# Cavia porcellus Prpf38b, Uncharacterized protein

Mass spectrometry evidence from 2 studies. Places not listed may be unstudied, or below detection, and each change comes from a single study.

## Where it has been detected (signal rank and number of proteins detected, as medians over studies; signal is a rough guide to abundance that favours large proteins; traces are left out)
- retina | rank 2200 of 6600 (1 study)
- sclera | rank 3600 of 6100 (1 study)
- choroid | rank 4600 of 6700 (1 study)

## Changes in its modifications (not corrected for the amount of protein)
- S526 phosphorylation (XP_003479237.1): left ventricle free wall of guinea pig hearts | aortic constriction plus isoproterenol heart failure vs sham control | 1.3× higher (n=4)